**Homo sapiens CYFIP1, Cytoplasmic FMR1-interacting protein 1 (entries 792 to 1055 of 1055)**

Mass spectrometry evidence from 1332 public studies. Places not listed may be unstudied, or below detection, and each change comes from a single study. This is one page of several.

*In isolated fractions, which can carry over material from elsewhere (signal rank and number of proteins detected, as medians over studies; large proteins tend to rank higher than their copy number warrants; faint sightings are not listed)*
  Caco-2 cells, extracellular vesicles	no. 220 of 1700 (1 study)
  AGS cells, extracellular vesicles (Homo sapiens with Helicobacter pylori)	no. 220 of 1600 (1 study)
  HT-29 cells, extracellular vesicles	no. 270 of 2300 (1 study)
  Caco-2 cells, membranes	no. 310 of 2600 (1 study)
  brain microvessels, microvessels	no. 240 of 1600 (1 study)
  bronchial epithelial cells, mucus	no. 390 of 4000 (1 study)
  AGS cells, extracellular vesicles	no. 240 of 1400 (1 study)
  metastatic melanoma tissue, extracellular vesicles	no. 500 of 6000 (1 study)
  MCF7 cells, membrane and organelle fraction	no. 280 of 1800 (1 study)
  trophectoderm stem cells, extracellular vesicles	no. 320 of 2300 (1 study)
  nasal epithelial cells, mucus	no. 420 of 4000 (1 study)
  UM-UC-3 cells, extracellular matrix	no. 170 of 650 (1 study)
  iPSC-derived astrocytes, extracellular vesicles	no. 410 of 3600 (1 study)
  breast fibroblasts, extracellular vesicles	no. 300 of 1900 (1 study)
  HIPEC cells, extracellular vesicles	no. 340 of 2200 (1 study)
  urine, extracellular vesicles	no. 260 of 1200 (2 studies, 240 to 290)
  brain microvascular endothelial cells, extracellular vesicles	no. 360 of 2200 (2 studies, 280 to 430)
  HCT116 cells, extracellular vesicles	no. 330 of 1800 (1 study)
  blood plasma, depleted of abundant proteins	no. 460 of 3500 (2 studies, 340 to 570)
  A549 cells, early endosomes (Homo sapiens with Influenza A virus)	no. 680 of 7400 (1 study)
  MDA-MB-231 cells, extracellular vesicles	no. 300 of 1500 (2 studies, 210 to 400)
  lung, extracellular vesicles	no. 360 of 1800 (1 study)
  BxPC-3 cells, extracellular vesicles	no. 510 of 3600 (2 studies, 100 to 910)
  iPSC-derived astrocytes, extracellular vesicles (Homo sapiens with JC polyomavirus)	no. 510 of 3600 (1 study)
  LoVo cells, extracellular vesicles	no. 380 of 2000 (1 study)
  vascular smooth muscle cells, extracellular vesicles	no. 530 of 3900 (1 study)
  bronchoalveolar lavage fluid, depleted of abundant proteins	no. 350 of 1700 (1 study)
  glioma cells, extracellular vesicles	no. 270 of 980 (1 study)
  blood plasma, extracellular vesicles	no. 440 of 2500 (3 studies, 360 to 600)
  MCF-7 cells, extracellular vesicles	no. 410 of 2100 (3 studies, 160 to 460)
  HIPEC cells, extracellular vesicles (Homo sapiens with Human betaherpesvirus 5)	no. 430 of 2300 (1 study)
  BEL-1 cells, cell surface	no. 430 of 2300 (1 study)
  cardiac progenitor cells, extracellular vesicles	no. 330 of 1300 (1 study)
  amniotic fluid, extracellular vesicles	no. 590 of 4100 (2 studies, 510 to 670)
  U2OS cells, mitochondria	no. 430 of 2100 (1 study)
  HCT116 cells, nucleus	no. 650 of 4700 (1 study)
  MCF-12F cells, mitochondria	no. 440 of 2100 (1 study)
  breast adipose tissue, extracellular vesicles	no. 460 of 2300 (1 study)
  HEK293T cells, extracellular vesicles	no. 450 of 2100 (3 studies, 330 to 460)
  platelets, secretome	no. 430 of 1900 (1 study)
  keratinocytes, integrin adhesion complexes	no. 370 of 1500 (1 study)
  brain microvascular endothelial cells, extracellular vesicles (Homo sapiens with Escherichia coli)	no. 340 of 1200 (1 study)
  virions (Human betaherpesvirus 5 with Homo sapiens)	no. 480 of 2300 (2 studies, 450 to 500)
  myoblasts, membranes	no. 560 of 3000 (1 study)
  cerebral cortex, microvessels	no. 790 of 6100 (1 study)
  HEK293 cells, polysome fractions 11-20	no. 490 of 2300 (1 study)
  HFFF-TERT fibroblasts, cell surface	no. 450 of 1900 (2 studies, 290 to 620)
  pancreatic cancer cell lines, nucleus	no. 560 of 2800 (1 study)
  MCF10A cells, extracellular vesicles	no. 490 of 2100 (1 study)
  ascites, extracellular vesicles	no. 600 of 2900 (1 study)
  fibroblasts, organelles (Homo sapiens with Murine respirovirus)	no. 910 of 6700 (1 study)
  MRC-5 cells, membranes	no. 590 of 2800 (1 study)
  DOK cells, migrasomes	no. 540 of 2300 (1 study)
  BEAS-2B cells, nucleus	no. 680 of 3600 (1 study)
  KBM-7 cells, chromatin	no. 660 of 3200 (1 study)
  angular gyrus, Sarkosyl-soluble fraction	no. 740 of 4000 (1 study)
  IMR-90 cells, insoluble fraction	no. 1000 of 7300 (1 study)
  HEK293 cells, polysome fractions 9-10	no. 640 of 2900 (1 study)
  MIHA cells, extracellular vesicles	no. 510 of 1800 (1 study)
  T128 cells, cell surface	no. 630 of 2800 (1 study)
  kidney organoids, cellular fraction	no. 780 of 4100 (1 study)
  rhabdomyosarcoma cells, membranes	no. 810 of 4500 (1 study)
  glioblastoma cells, mitochondria-associated membranes	no. 1000 of 7500 (1 study)
  HEK293T cells, microsomes	no. 970 of 6400 (1 study)
  SH-SY5Y cells, mitochondria	no. 670 of 3000 (1 study)
  RS4;11 cells, cell surface	no. 610 of 2400 (1 study)
  seminal plasma, extracellular vesicles	no. 600 of 2200 (1 study)
  LAPC-4 cells, extracellular vesicles	no. 950 of 5600 (1 study)
  fibroblasts, organelles	no. 1100 of 6700 (1 study)
  trophectoderm stem cells, nanovesicles	no. 600 of 2100 (1 study)
  iPSC-derived cardiac fibroblast matrix, decellularized extracellular matrix	no. 1000 of 5700 (1 study)
  Expi293F cells, extracellular vesicles	no. 720 of 2900 (1 study)
  liver, microsomes	no. 850 of 3800 (1 study)
  K562 cells, NP-40-soluble fraction	no. 1000 of 5400 (1 study)
  HCT116 cells, cytoplasm	no. 720 of 2700 (1 study)
  NBL-S cells, plasma membrane	no. 960 of 4800 (1 study)
  engineered vascular tissue, ECM-enriched extract (guanidine)	no. 1200 of 7800 (1 study)
  A549 cells, late endosomes (Homo sapiens with Influenza A virus)	no. 1200 of 7200 (1 study)
  HEK293T cells, FUS droplets	no. 690 of 2400 (1 study)
  naive pluripotent stem cells, chromatin	no. 1100 of 5600 (1 study)
  HEK293 cells, soluble fraction	no. 970 of 4200 (1 study)
  K562 cells, lysosomal insoluble fraction	no. 930 of 3600 (1 study)
  HEK293 cells, mitochondria	no. 1100 of 4200 (3 studies, 550 to 1900)
  PC-3 cells, membranes	no. 1100 of 4600 (1 study)
  NLF cells, plasma membrane	no. 1100 of 4300 (1 study)
  foreskin fibroblasts, cytoplasm	no. 1300 of 5900 (1 study)
  engineered vascular tissue, soluble extract	no. 1500 of 8100 (1 study)
  liver, low-speed pellet	no. 1000 of 3600 (1 study)
  pancreatic cancer cell lines, cell surface	no. 1000 of 3600 (1 study)
  SK-N-BE(2)-C cells, plasma membrane	no. 1300 of 4900 (1 study)
  HBEC34-KT cells, culture medium	no. 1300 of 5000 (1 study)
  NB-EBC1 cells, plasma membrane	no. 1300 of 5000 (1 study)
  RPE1 cells, chromatin	no. 1300 of 4600 (1 study)
  MDA-MB-231 cells, cytosol	no. 1300 of 4200 (1 study)
  neuroblastoma xenograft, plasma membrane	no. 1300 of 4400 (1 study)
  Jurkat cells, extracellular vesicles	no. 1400 of 4600 (1 study)
  angular gyrus, sarkosyl-insoluble fraction	no. 2100 of 7500 (1 study)

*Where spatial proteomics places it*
  cytoplasm	MRC-5 cells, fibroblasts
  cytosol, including cytoskeleton	HCC827 cells, NCI-H322 cells, U251 cells

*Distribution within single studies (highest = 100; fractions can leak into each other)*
  thyroid cancer cells 100, stomach cancer cell lines 64, central nervous system cancer cell lines 63, upper aerodigestive tract cancer cell lines 60, down to bone cancer cell lines 36
  HBMEC/ciB cells plasma membrane 100, hCMEC/D3 cells plasma membrane 77, HBMEC/ciB cells crude membranes 70, hCMEC/D3 cells crude membranes 48
  liver sinusoidal endothelial cells 100, Kupffer cells 97, hepatic stellate cells 45, hepatocytes 24
  foreskin fibroblasts 100, induced pluripotent stem cells 54, embryoid bodies 54
  BEL-1 cells cell surface 100, REH cells cell surface 35, TOM-1 cells cell surface 31, SEM cells cell surface 27, down to KOPN-8 cells cell surface 3
  RS4;11 cells 100, ME-1 cells 81, MOLM-13 cells 56, Kasumi-1 cells 55, down to PL-21 cells 2
  COG-LL-402h cells 100, SEM cells 20, ALL-PO cells 13, RCH-ACV cells 10, down to MHH-CALL-2 cells 2
  MDA-MB-453 cells extracellular vesicles 100, ZR-75 cells extracellular vesicles 58, MCF7 cells extracellular vesicles 54, MDA-MB-231 cells extracellular vesicles 21
  foreskin fibroblasts 100, 2102Ep cells 43, embryonic stem cells 20
  HUVEC 100, iPSC-derived endothelial cells 90, induced pluripotent stem cells 35
  fractions of trophectoderm stem cells: extracellular vesicles 100, nanovesicles 37, whole 23
  CAL-33 cells 100, SK-N-AS cells 83, Jurkat cells 47, HEK293T cells 44
  stromal vascular fraction 100, white adipose tissue 53, adipocytes 37
  RPE1 cells 100, U2OS cells 98, HCT116 cells 87, HEK293T cells 55
  SNU-387 cells 100, HLF cells 73, HLE cells 68, HuH-1 cells 63, down to SNU-182 cells 40
  BLM cells 100, SK-MEL-2 cells 94, MCF7 cells 86, NCI-H2030 cells 83, down to Jurkat cells 23
  AsPC-1 cells 100, SW1990 cells 69, HPAC cells 67, PANC-1 cells 66, down to MIA PaCa-2 cells 54
  SNU-387 cells 100, HLF cells 74, HLE cells 70, HuH-1 cells 64, down to SNU-182 cells 40
  SK-OV-3 cells 100, KURAMOCHI cells 91, CaOV3 cells 74, A2780 cells 62, down to OVSAHO cells 41
  fractions of DiFi cells: extracellular vesicles 100, heavy extracellular vesicles 9
  MOLM-16 cells 100, K562 cells 64, NOMO-1 cells 40
  fractions of HEK293T cells: whole 100, microsomes 84, REEP5-positive ER membrane vesicles 34

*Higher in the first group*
  PeS-9 (4 µM, 48 h) vs DMSO vehicle, in human 22Rv1 prostate cancer cells: 1.6x (n=3)
  SARS-CoV-2 infection (24 h) vs mock, in human Calu-3 cells: 1.3x (n=3)
  hESC-macrophage engraftment vs no macrophages, day 3, in engineered cardiac microtissues from human embryonic stem cell-derived cardiomyocytes and fibroblasts: 1.6x (n=7)
  day 120 vs day 0 of differentiation, in human cerebral organoids derived from stem cells: 1.4x (n=4)
  TSPAN2 overexpression vs CD63 overexpression, in extracellular vesicles from human HEK-293T cells: 1.7x (n=3)
  MG132 vs DMSO in cysteine-free medium, in human HEK293T cells: 1.8x (n=4)
  day 40 neurons vs undifferentiated iPSCs, in human iPSC-derived NGN2-induced glial-free excitatory neurons (igNeurons) differentiated from iPSCs: 1.7x (n=3)
  aneurysm tissue without thrombus vs control aorta, in infrarenal abdominal aorta tissue from human adults: 2x (n=5)
  iPSC-derived endothelial cells (day 21) vs undifferentiated iPSCs, in human iPSC-derived endothelial cells vs human induced pluripotent stem cells: 2.2x (n=3)
  day 17 of differentiation vs day 0, in human induced pluripotent stem cells differentiated into keratinocytes in culture: 2x (n=5)
  MYLIP knockdown vs non-targeting control, in lysosomes isolated by Lyso-IP from human K562 CRISPRi cells (total lysosomal extract): 1.5x (n=3)
  severe alcohol-related hepatitis vs healthy liver, in RIPA-soluble protein fraction of human liver tissue: 1.9x (n=11)
  severe alcohol-related hepatitis vs alcohol-related cirrhosis, in RIPA-insoluble protein fraction of human liver tissue: 1.6x (n=11)
  10 nM R1881 vs ethanol vehicle, in human LNCaP cells grown in charcoal-stripped serum medium: 1.6x (n=3)
  lung adenocarcinoma vs matched adjacent normal lung, in surgically resected lung tissue from lung adenocarcinoma patients: 1.9x (n=22)
  M1 macrophages vs monocytes, in monocyte-derived myeloid cells from healthy human blood donors vs monocytes from healthy human blood donors: 1.7x (n=3)
  M2 macrophages vs monocytes, in monocyte-derived myeloid cells from healthy human blood donors vs monocytes from healthy human blood donors: 1.7x (n=3)
  palbociclib (7 days) vs DMSO, in serum-containing medium, in human MDA-MB-231 breast cancer cells: 1.4x (n=2)
  MDA-MB-231 triple-negative breast cancer cells vs non-tumorigenic MCF-10A cells, in human MDA-MB-231 breast cancer cells vs human MCF-10A breast epithelial cells: 1.6x (n=9)
  day 59 duct-like organoids vs day 13 pancreatic progenitors, in pancreatic cells differentiated in vitro from human embryonic stem cell line HUES8: 1.5x (n=3)
  day 8 vs day 0 of neuronal induction, 2D culture, in human ReNcell neural stem cells differentiated into neurons: 1.5x (n=2)
  day 18 vs day 0 of neuronal induction, 2D culture, in human ReNcell neural stem cells differentiated into neurons: 1.6x (n=2)
  day 8 vs day 0 of neuronal induction, 3D culture, in human ReNcell neural stem cells differentiated into neurons: 1.5x (n=2)
  day 18 vs day 0 of neuronal induction, 3D culture, in human ReNcell neural stem cells differentiated into neurons: 1.5x (n=2)
  2 days after wounding vs 1 day after wounding, in full-thickness skin biopsies from leg wounds of healthy older adults: 1.4x (n=14)
  ELX/TEZ/IVA treatment vs baseline before treatment, in sputum of people with cystic fibrosis: 1.6x (n=23)
  TNF plus cycloheximide (4 h) vs before treatment, in culture supernatant of human THP-1 cells: 1.8x (n=4)
  TNF plus cycloheximide (24 h) vs before treatment, in culture supernatant of human THP-1 cells: 2x (n=4)
  PMA-differentiated M0 macrophages vs undifferentiated THP-1 monocytes, in PMA-differentiated human THP-1 macrophages vs human THP-1 cells: 2.4x (n=3)
  2% DMSO vs N2B27 medium without DMSO, in human naive pluripotent stem cells differentiated in 2D culture toward trophectoderm: 1.5x

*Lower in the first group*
  SARS-CoV-2 infection vs mock, in primary human brain astrocytes cultured from healthy cortical tissue: 1.5x (n=3)
  HIV-1 and SARS-CoV-2 co-infection vs mock, in primary human brain astrocytes cultured from healthy cortical tissue: 1.6x (n=3)
  EBV infection (2 days) vs uninfected, in primary B cells isolated from human peripheral blood and cultured: 1.5x (n=3)
  EBV infection (4 days) vs uninfected, in primary B cells isolated from human peripheral blood and cultured: 1.8x (n=3)
  EBV infection (7 days) vs uninfected, in primary B cells isolated from human peripheral blood and cultured: 1.6x (n=3)
  EBV infection (14 days) vs uninfected, in primary B cells isolated from human peripheral blood and cultured: 1.5x (n=3)
  EBV infection (28 days) vs uninfected, in primary B cells isolated from human peripheral blood and cultured: 1.5x (n=3)
  24 h after induction vs uninduced, both DMSO vehicle, in chromatin fraction of human BLaER1 cells: 2.4x (n=3)
  COVID-19 patients vs healthy controls, in high-abundance-protein-depleted serum from adult humans: 1.5x (n=7)
  rosiglitazone vs solvent control, in adipocytes differentiated in culture from stromal vascular fraction cells of human subcutaneous adipose tissue: 1.6x (n=7)
  3D bioreactor vs 2D plate culture, exomeres, in conditioned medium of human DiFi colorectal cancer cells: 5.6x (n=3)
  25 µM mitragynine (24 h) vs DMSO vehicle, in human HT-29 colorectal adenocarcinoma cells: 1.9x (n=5)
  50 µM mitragynine (24 h) vs DMSO vehicle, in human HT-29 colorectal adenocarcinoma cells: 1.8x (n=5)
  day 10 vs day 0 of neuronal differentiation, in H9 human embryonic stem cells differentiating into induced neurons by NGN2 induction: 1.4x (n=2)
  day 12 vs day 0 of neuronal differentiation, in H9 human embryonic stem cells differentiating into induced neurons by NGN2 induction: 1.4x (n=2)
  day 7 of neuronal induction vs undifferentiated iPSCs, in human iPSC-derived cells carrying doxycycline-inducible NGN2, cultured feeder-free: 1.6x (n=3)
  day 14 of neuronal induction vs undifferentiated iPSCs, in human iPSC-derived cells carrying doxycycline-inducible NGN2, cultured feeder-free: 2x (n=3)
  iPSC 201B7 vs parental dermal fibroblasts, in human induced pluripotent stem cells 201B7 vs human dermal fibroblasts HDF1388 in culture: 2.1x (n=3)
  JC polyomavirus infection (day 14) vs mock infection, in small extracellular vesicles from the supernatant of human iPSC-derived astrocytes: 1.7x (n=4)
  JC polyomavirus infection (day 21) vs mock infection, in small extracellular vesicles from the supernatant of human iPSC-derived astrocytes: 1.6x (n=4)
  JC polyomavirus infection (day 28) vs mock infection, in small extracellular vesicles from the supernatant of human iPSC-derived astrocytes: 1.6x (n=4)
  day 7 of neuronal differentiation vs undifferentiated iPSCs, in human KOLF2.1J iPSCs differentiated into neurons in culture: 1.5x (n=5)
  day 10 of neuronal differentiation vs undifferentiated iPSCs, in human KOLF2.1J iPSCs differentiated into neurons in culture: 1.6x (n=5)
  day 14 of neuronal differentiation vs undifferentiated iPSCs, in human KOLF2.1J iPSCs differentiated into neurons in culture: 1.5x (n=5)
  day 4 of differentiation vs day 0 iPSCs, in human Ff-I01 iPSCs differentiated into hepatocyte-like cells in 2D culture: 1.4x (n=2)
  day 7 of differentiation vs day 0 iPSCs, in human Ff-I01 iPSCs differentiated into hepatocyte-like cells in 2D culture: 1.8x (n=3)
  day 11 of differentiation vs day 0 iPSCs, in human Ff-I01 iPSCs differentiated into hepatocyte-like cells in 2D culture: 1.4x (n=3)
  chronic BRAF-inhibitor resistant vs parental, both DMSO-treated, in human K029A melanoma cells: 1.3x (n=3)
  LNCaP prostate cancer cells vs benign RWPE-1 cells, both in MEM, in human LNCaP prostate cancer cells vs human RWPE-1 benign prostate epithelial cells: 2.2x (n=3)
  CL1-5 cell line vs CL1-0 cell line, in membrane proteins from human lung adenocarcinoma cell lines: 1.7x (n=3)
  formalin-fixed paraffin-embedded vs fresh frozen preservation, in WHO grade I meningioma tumour tissue from patients: 1.7x (n=8)
  vvDD-IL2 vaccinia virus infection vs mock, in human PANC-1 pancreatic carcinoma cells: 1.4x (n=4)
  chronic vs acute stimulation at day 6, in in vitro stimulated primary human T cells: 1.5x (n=3)
  chronic vs acute stimulation at day 8, in in vitro stimulated primary human T cells: 2.1x (n=3)

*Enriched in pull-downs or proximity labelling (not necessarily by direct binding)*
  CD9-TurboID vs cytosolic TurboID, 30 min biotin, in streptavidin pull-downs of biotinylated proteins from CD9-knockout human A549 lung epithelial cells: 5.2x (n=3)
  CD9-TurboID vs cytosolic TurboID, 60 min biotin, in streptavidin pull-downs of biotinylated proteins from CD9-knockout human A549 lung epithelial cells: 5.8x (n=3)
  CD9-TurboID vs cytosolic TurboID, 240 min biotin, in streptavidin pull-downs of biotinylated proteins from CD9-knockout human A549 lung epithelial cells: 7.6x (n=3)
  anti-SND1 pull-down vs IgG, SARS-CoV-2 infected cells, in co-immunoprecipitations from human A549-ACE2 cells: 2.3x (n=2)
  3xFLAG-AMBRA1 pull-down vs 3xFLAG alone, in anti-FLAG pull-downs from human BT-16 atypical teratoid rhabdoid tumor cells: quantified only in BT16 AMBRA1 (n=5)
  nanoparticle set A enrichment vs no nanoparticles, in human cerebrospinal fluid peptides in the flow-through of mixed-mode anion exchange glycopeptide enrichment: quantified only in Nanoparticle A (n=2)
  AMANZI G RNA pull-down vs sense control RNA pull-down, in RNA pull-downs from nuclear extract of human cultured cells: 2.8x (n=3)
  EZH2 pull-down vs IgG control, in anti-EZH2 pull-downs from human DIPG007 diffuse midline glioma cells vs anti-IgG control pull-downs from human DIPG007 diffuse midline glioma cells: 2.8x (n=3)
  FLAG-ABI1 pull-down vs empty vector, in anti-FLAG pull-downs from human HCT116 cells: 8.9x (n=7)
  EPHB6-BirA*-FLAG pull-down vs YFP-BirA*-FLAG control, in streptavidin pull-downs from human Flp-In T-REx HEK293 cells expressing BirA* fusion proteins, treated with tetracycline and biotin: 8.6x (n=3)
  APEX-ABCC4 vs knockout cells without APEX construct, DMSO-treated, in streptavidin pull-downs of APEX-ABCC4 proximity labeling in ABCC4-knockout HEK293 cells: quantified only in ABCC4 DMSO (n=2)
  alkyne probe ABP816 pull-down vs DMSO, in streptavidin pull-downs of probe-labelled HEK293 cell lysate: 2x (n=3)
  anti-CCT3 IP vs mock IgG IP, nuclear fraction, in pull-downs from the nuclear fraction of DSP-crosslinked human HEK293-F cells: quantified only in nucleus CCT3 (n=4)
  APEX2-SEC12 vs APEX2 alone, in TECPR2 mutant cells, in human 293T cells expressing APEX2 alone or APEX2-tagged ER exit site components: 3.7x (n=4)
  APEX2-SEC13 vs APEX2 alone, in TECPR2 mutant cells, in human 293T cells expressing APEX2 alone or APEX2-tagged ER exit site components: 7.3x (n=4)
  APEX2-SEC16A vs APEX2 alone, in TECPR2 mutant cells, in human 293T cells expressing APEX2 alone or APEX2-tagged ER exit site components: 5.1x (n=4)
  APEX2-SEC23A vs APEX2 alone, in TECPR2 mutant cells, in human 293T cells expressing APEX2 alone or APEX2-tagged ER exit site components: 3.4x (n=4); this study has 3 more such comparisons
  FAM134B BiCAP pull-down vs control vector pull-down, both with Torin 1, in anti-GFP BiCAP pull-downs from human HEK293T cells co-expressing V1 and V2 constructs: 2.4x (n=3)
  SFB-FAM134B pull-down vs SFB-empty pull-down, both with non-targeting siRNA, in pull-downs of SFB-tagged proteins from human HEK293T cells: 14x (n=3)
  EPHA2-BirA*-FLAG BioID vs YFP-BirA*-FLAG control, in streptavidin pull-downs from human HEK293 T-REx cells expressing BirA*-FLAG fusions, induced with tetracycline and treated with biotin: 5.9x (n=3)
  BirA-alpha-catenin pull-down vs BirA empty vector, in streptavidin pull-downs from human HLF hepatocellular carcinoma cells expressing doxycycline-induced BirA-tagged proteins: 2.4x (n=3)
  FLAG-GFP PPP2R1A pull-down vs FLAG-GFP alone, in FLAG-GFP tandem affinity purifications from human MCF10A cells: quantified only in MCF10A PPP2R1A (n=3)
  WSC tandem affinity purification vs control purification, in FLAG-PC tandem affinity purifications from human MCF10A cells expressing FLAG-GFP PPP2R1A: quantified only in WSC purification (n=2)
  Flag-GFP-NHSL3 i2 pull-down vs Flag-GFP alone, in tandem affinity purifications (anti-FLAG then anti-GFP) from human MCF10A cells stably expressing Flag-GFP-tagged proteins: quantified only in NHSL3 i2 (n=3)
  FLAG-GFP PPP2R1A pull-down vs FLAG-GFP alone, in FLAG-GFP tandem affinity purifications from human MDA-MB-231 cells: quantified only in MDA PPP2R1A (n=3)
  APEX2-CCNF biotinylation with biotin-phenol vs without biotin-phenol, in streptavidin pull-downs from human SH-SY5Y cells stably expressing myc-APEX2-CCNF: 2.5x (n=3)
  HA-FLAG-CCNF pull-down vs HA-FLAG-TBC1D7 pull-down, in anti-HA pull-downs from human SH-SY5Y cells stably expressing HA-FLAG-tagged proteins: 3.1x (n=3)
  surface-biotinylated capture vs control capture, normoxia, in streptavidin pull-downs from human U87MG glioma cells: 4.8x (n=3)
  endocytosed biotinylated capture vs control capture, normoxia, in streptavidin pull-downs from human U87MG glioma cells: 2.6x (n=3)

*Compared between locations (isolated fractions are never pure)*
  embryonal carcinoma cells vs foreskin fibroblasts, in Homo sapiens: 2.1x lower (n=3)
  late vs early endosomes, infected without amphotericin B, in Homo sapiens A549 cells: 1.9x lower (n=3)
  primary adipocytes vs stromal vascular fraction, in Homo sapiens: 2.7x lower (n=7)
  P1 subpopulation vs unfractionated bulk sEVs, in Homo sapiens cardiac progenitor cells extracellular vesicles: 2x higher (n=4)
  P1 vs P2 subpopulation, in small extracellular vesicles from human cardiac progenitor cell cultures, SEC-separated: 2x higher (n=4)
  nucleus vs cytosol, resting cells, in Homo sapiens CD4+ T cells: 2.2x lower (n=3)
  membrane/organelle fraction vs cytosol, resting cells, in Homo sapiens CD4+ T cells: 2x lower (n=3)
  cortical plate vs ventricular zone, in microdissected layers of human developing neocortex: 2.8x lower (n=4, technical repeats)
  nucleus vs cytoplasm in mock-infected cells, in Homo sapiens cultured cells: 1.9x lower (n=4)
  supermeres vs extracellular vesicle pellet, 2D culture, in conditioned medium of human DiFi colorectal cancer cells: 12x lower (n=3)
  exomeres vs extracellular vesicle pellet, 3D culture, in conditioned medium of human DiFi colorectal cancer cells: 4.5x lower (n=3)
  supermeres vs extracellular vesicle pellet, 3D culture, in conditioned medium of human DiFi colorectal cancer cells: quantified only in EV pellet 3D (n=3)
  heavy EVs vs small EVs, in conditioned medium of human DiFi colorectal cancer cells grown in a 3D hollow-fiber bioreactor: 6.5x lower (n=4)
  non-vesicular fraction vs small EVs, in conditioned medium of human DiFi colorectal cancer cells grown in a 3D hollow-fiber bioreactor: quantified only in Small EVs (n=4)
  embryonic stem cells vs foreskin fibroblasts, in Homo sapiens: 4.5x lower (n=3)
  epithelium overlying fibroblastic foci vs IPF alveoli, in laser-capture microdissected formalin-fixed lung tissue from humans: 1.6x lower (n=11)
  fibroblasts vs iPSCs, in Homo sapiens: 1.8x higher (n=3)
  foreskin fibroblasts vs H9 embryonic stem cells, in Homo sapiens: 1.3x higher (n=3)
  foreskin fibroblasts vs HS980 embryonic stem cells, in Homo sapiens: 1.6x higher (n=3)
  nuclear vs cytoplasmic fraction, mock-infected, in Homo sapiens foreskin fibroblasts: 1.8x lower (n=3)
  hepatic stellate cells vs hepatocytes, in Homo sapiens: 1.9x higher (n=3)
  HT-29 cells vs iPSCs, in Homo sapiens: 1.3x higher (n=3)
  HUVECs vs iPSCs, in Homo sapiens: 2.3x higher (n=3)
  30,000 g pellet vs 10,000 g pellet, in extracellular vesicles from conditioned medium of human Jurkat cells: 2.7x higher (n=3)
  100,000 g pellet vs 10,000 g pellet, in extracellular vesicles from conditioned medium of human Jurkat cells: 5x higher (n=3)
  KURAMOCHI vs OVSAHO cells, in Homo sapiens: 2.2x higher (n=6)
  KURAMOCHI vs NIHOVCAR3 cells, in Homo sapiens: 2x higher (n=6)
  liver sinusoidal endothelial cells vs hepatocytes, in Homo sapiens: 4x higher (n=3)
  blood vessels vs alveoli, in laser-microdissected formalin-fixed paraffin-embedded lung sections from people with idiopathic pulmonary fibrosis: 2.2x lower (n=3)
  MDA-MB-453 exosomes vs MCF7 exosomes, in Homo sapiens extracellular vesicles: 1.8x higher (n=4)
  hSYN1::dTomato+ neurons vs SOX2::EGFP+ progenitors at day 60, in Homo sapiens: 1.5x lower (n=3)
  hSYN1::dTomato+ neurons vs SOX2::EGFP+ progenitors at day 90, in Homo sapiens: 1.4x lower (n=3)
  PC3 vs 22RV1 cells, both vehicle controls in full medium, in Homo sapiens: 3.9x higher (n=2)
  RKO cells vs iPSCs, in Homo sapiens: 1.4x higher (n=3)
  SCC-25 cells vs HSC-6 cells, in Homo sapiens: 1.6x higher (n=3)
  small extracellular vesicles vs cell lysate, in human SW480 colorectal cancer cells: 74x higher (n=3)
  large extracellular vesicles vs cell lysate, in human SW480 colorectal cancer cells: 78x higher (n=3)
  small membrane-bound remnants vs cell lysate, in human SW480 colorectal cancer cells: 29x higher (n=3)
  small extracellular vesicles vs cell lysate, in human SW620 colorectal cancer cells: 250x higher (n=3)
  large extracellular vesicles vs cell lysate, in human SW620 colorectal cancer cells: 210x higher (n=3)
  small membrane-bound remnants vs cell lysate, in human SW620 colorectal cancer cells: 43x higher (n=3)
  extracellular vesicles vs whole cell lysate, in Homo sapiens trophectoderm stem cells: 4.6x higher (n=6)
  whole adipose tissue vs stromal vascular fraction, in Homo sapiens: 1.8x lower (n=7)

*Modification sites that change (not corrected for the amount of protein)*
  K751 GlyGly(K) remnant of ubiquitin and ISG15 conjugation (Q7L576): ISG15 knockdown vs control, in lipid droplets isolated from oleic acid-treated, Mycobacterium tuberculosis-infected human THP-1 macrophages: 3.3x lower (n=3)
  S582 phosphorylation (Q7L576): CRP-XL (10 µg/ml, 5 min) vs resting, in washed blood platelets from healthy adult volunteers: 2.4x higher (n=5)
  S582 phosphorylation (Q7L576): 10% serum (10 min) vs untreated, in human cardiac myocytes (HCM) in culture: 34x higher (n=4)
  S582 phosphorylation (Q7L576): 10% serum (10 min) vs untreated, in human ML-1 cells: 150x higher (n=4)
  S583 phosphorylation (Q7L576): CRP-XL (10 µg/ml, 5 min) vs resting, in washed blood platelets from healthy adult volunteers: 1.6x higher (n=5)
  T1068 phosphorylation (Q7L576): 10% serum (10 min) vs untreated, in human HaCaT cells: 2.2x lower (n=4)
  T1068 phosphorylation (Q7L576): 10% serum (10 min) vs untreated, in human ML-1 cells: 2.3x lower (n=4)